== Mus musculus 17-beta-hydroxysteroid dehydrogenase type 3 (Hsd17b3) ==

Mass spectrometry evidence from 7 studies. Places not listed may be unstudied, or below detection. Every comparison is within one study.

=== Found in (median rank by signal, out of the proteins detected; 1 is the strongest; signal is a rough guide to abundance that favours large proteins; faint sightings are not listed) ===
• testis | #1200 of 5500 (6 studies, 940 to 3400)

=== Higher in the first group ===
• Mov10l1 conditional knockout vs littermate control — testes of adult mice — 1.9-fold (n=5)
• NHWD870 (4 mg/kg, 3 weeks) vs untreated — testis of six-week-old male C57 mice — 1.4-fold (n=3)

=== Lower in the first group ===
• human aromatase overexpression (AROM+) vs wild type — testis of 11-month-old male mice — 12-fold (n=3)